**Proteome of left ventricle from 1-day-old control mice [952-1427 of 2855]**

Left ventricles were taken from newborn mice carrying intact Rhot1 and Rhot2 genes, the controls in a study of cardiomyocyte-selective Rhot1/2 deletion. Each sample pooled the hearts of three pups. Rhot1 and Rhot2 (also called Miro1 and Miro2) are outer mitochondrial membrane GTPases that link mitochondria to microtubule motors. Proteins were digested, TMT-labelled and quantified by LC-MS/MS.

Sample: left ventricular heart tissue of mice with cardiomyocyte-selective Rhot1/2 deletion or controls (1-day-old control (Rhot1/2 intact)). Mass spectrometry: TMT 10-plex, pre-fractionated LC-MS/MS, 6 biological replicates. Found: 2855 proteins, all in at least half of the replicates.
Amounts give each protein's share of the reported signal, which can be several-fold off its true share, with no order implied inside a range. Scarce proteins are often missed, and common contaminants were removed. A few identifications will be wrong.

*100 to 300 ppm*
- Adrm1
- Aimp1
- Ank2
- Anp32e
- Api5
- Apoe
- As3mt
- Baz1b
- Capzb
- Cavin4
- Coq3
- Cox6a1
- Ddc
- Ddx10/Utp11
- Ddx19a
- Ddx3x/D1Pas1
- Dnm2
- Dtd2
- Epb41l2
- Erp44
- Farsa
- Fasn
- Fkbp1a
- Glrx
- H2az2/H2az1
- Hopx
- Hsd17b4
- Hspb6
- Igkc
- Ilf3
- Lamb2
- Lims1
- Lpl
- Mat2a
- Mpst
- Mtarc2
- Napa
- Ndufa11
- Nrap
- Nt5c2
- Ociad1
- Ogfr
- Osbp
- Pdk1
- Pea15
- Pgp
- Plg
- Ppp1cb
- Ppp5c
- Ptpn11
- Qki
- Rap1b
- Rbpms
- Rcn1
- Rcsd1
- Reep5
- Rheb
- Rpp30
- RTRAF
- Sap18
- Snrpa
- Snrpf
- Srsf5
- Srsf6
- Taco1
- Tjp1
- Tmod3
- Txndc5
- Ubap2l
- Ugp2
- Vbp1
- Wars1

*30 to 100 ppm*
- Abcf1
- Ablim3/Ablim2
- Abracl
- Acad8
- Acot7
- Acot9/Acot10
- Acp1
- Acsf2
- Acsl6
- Actg1
- Actr1a
- Adhfe1
- Afg1l
- Agpat3
- Aimp2
- Akap1
- Akt1
- Aldh7a1
- Alyref/Alyref2
- Anxa11
- Anxa4
- Ap1b1
- Ap2b1
- Ap2m1
- Apeh
- Apex1
- Apip
- Apoa2
- Apoc1
- Apoh
- Aprt
- Armc1
- Arpc1b
- Arpp19
- Art3
- Atad1
- Atp1a2
- Atp6v1a
- Atp6v1b2/Atp6v1b1
- Atp6v1e1/Atp6v1e2
- Atxn2
- Bckdha
- Bckdhb
- Bcl2l13
- Bclaf1
- Bgn
- Blvra
- Blvrb
- Bola3
- Bphl
- Bpnt1
- Bpnt2
- Bub3
- Cacybp
- Capn2
- Carhsp1
- Cav3
- Cbr1
- Cbx1
- Ccdc102a
- Cd151
- Cd34
- Cd47
- Cd9
- Cdc42
- Cdh13
- Cep164
- Cert1
- Ces1c
- Chd4
- Chordc1
- Ciapin1
- Cisd3
- Ckap5
- Clint1
- Clip1
- Cmpk1
- Cndp2
- Cnn3
- Coa3
- Col14a1
- Col1a2
- Col24a1
- Col4a1
- Comt
- Copb1
- Copb2
- Cope
- Cops2
- Cops5
- Coq5
- Coq6
- Coro1b
- Cox6a2
- Cox7a2l
- Crk
- Crocc
- Cspg4
- Cyb5a
- Cyb5b
- Dag1
- Dap3
- Dazap1
- Dbnl
- Ddost
- Ddt
- Ddx39a
- Ddx6
- Dek
- Dhx15
- Diablo
- Dnaja1
- Dnaja3
- Dnajb11
- Dnajb4
- Dnajc11
- Dnajc5
- Dnpep
- Dpp3
- Dsg2
- Dut
- Dynll1
- Dynlt1
- E9QMW4 Uncharacterized protein C16orf96 homolog
- Eea1
- Eef1e1
- Efhd2
- Ehbp1l1
- Eif1/Eif1b
- Eif3e
- Eif3f
- Eif3k
- Eif4g2
- Eml2
- Epb41l3
- Ethe1
- Fam210a
- Farsb
- Fblim1
- Fbln5
- Fbn2
- Fdps
- Fdx1
- Fkbp9
- Flii
- Flot2
- Fubp1
- Ganab
- Gcdh
- Gimap4
- Gk
- Gls
- Gmps
- Gnas
- Gnb1
- Gpd1l
- Gpx1
- Gsr
- Gstk1
- Gtf2i
- H1-3
- H3-3a/H3-5
- Hagh
- Hdac1
- Hdhd2
- Hmbs
- Hmox2
- Hnrnph1
- Hnrnpul1
- Hscb
- Hspa4l
- Hspb8
- Htatsf1
- Hyou1
- Iars1
- Impa1
- Impa2
- Impdh2
- Ipo7
- Isoc2a
- Itga5
- Jph2
- Jpt1
- Kif3c
- Klc1
- Lars2
- Lbr
- Lcp1
- Lman1
- Lmcd1
- Lmnb2
- Lnpep
- Lpp
- Lrrfip1
- Lrrfip2
- Lyrm4
- Lzic
- Macroh2a2
- Magoh/Magohb
- Marcksl1
- Mccc2
- Mcee
- Mcm3
- Mcm4
- Mcm5
- Mcm6
- Mcur1
- Mdp1
- Me1
- Me3
- Mecr
- Mesd
- Metap1
- Mfap4
- Mfn1
- Mix23
- Mlec
- Mlip
- Mpc1
- Mrpl1
- Mrpl11
- Mrpl28
- Mrpl4
- Mrps22
- Mrps26
- Mrps27
- Mrps31
- Mrps35
- Mrps6
- Msrb2
- mt-Nd2
- Mtap
- Mtnd1
- Mtnd4
- Mtres1
- Mtx1
- Mug1
- Mybbp1a
- Myh14
- Myl12b
- Myzap
- Nampt
- Nans
- Nars1
- Naxe
- Ndufaf2
- Ndufb6
- Nes
- Nfs1
- Nfu1
- Nid2
- Nlrc5
- Nploc4
- Nucks1
- Nudt21
- P4ha1
- Pabpn1
- Pafah1b2
- Paip1
- Palld
- Pam16
- Parva
- Pcmt1
- Pcp4l1
- Pfdn1
- Pfdn5
- Pfdn6
- Phf5a
- Phgdh
- Phldb2
- Picalm
- Pitpnb
- Plaa
- Pln
- Pnn
- Pnpt1
- Pold1
- Popdc2
- Por
- Ppic
- Ppil1
- Ppm1b
- Ppp1r7
- Ppp1r9b/Mcm3ap
- Ppp2r2a
- Psat1
- Psmb3
- Psmd9
- Psme2
- Ptgr3
- Ptpa
- Puf60
- Purb
- Pxdn
- Q8CDN1 Uncharacterized protein C3orf20 homolog
- Qars1
- Qdpr
- Rab11b
- Rab18
- Rad23a
- Rala
- Rbbp7
- Rbm14
- Rbm24/Rbm38
- Rbm25
- Rbm8a
- Rbx1
- Rock2
- Rpl36
- Rpn2
- Rrm1
- Ruvbl2
- Rwdd1
- S100a6
- Sae1
- Sar1a
- Sar1b
- Sarnp
- Sars2
- Sart3
- Sbds
- Sccpdh
- Sco1
- Sdhd
- Sec23a
- Septin11
- Septin6
- Serbp1
- Serpina1b
- Serpina3k
- Serpinc1
- Sf3a3
- Sf3b1
- Sf3b3
- Sgcd
- Sh3glb1
- Shmt1
- Slc12a7
- Slc4a1
- Slirp
- Smap
- Smarcc2
- Smc1a
- Smyd2
- Snap91
- Snu13
- Snx2
- Snx3
- Snx5
- Snx6
- Sorbs2
- Spryd4
- Sri
- Srrt
- Srsf10
- Srsf7
- Strap
- Sumo2
- Svil
- Syne2
- Tagln
- Tango6
- Tars1
- Tax1bp3
- Tbcb
- Tbrg4
- Tdo2
- Tecr
- Timm50
- Timm8a1
- Timm8b
- Tiprl
- Tmed2
- Tmpo
- Tomm5
- Tpd52l2
- Tpr
- Tra2b
- Trim63
- Tsg101
- Tsn
- Tuba4a
- Txndc12
- Txnrd1
- Txnrd2
- U2af1
- Ube2d3/Ube2d2
- Ube2i
- Ube3a
- Ubfd1
- Uchl3/Uchl4
- Upf1
- Upp1
- Uqcc2
- Uso1
- Usp15
- Vars1
- Vps52
- Vwa5a
- Wbp2
- Xpnpep1
- Xpo1
- Zswim8
- Zyx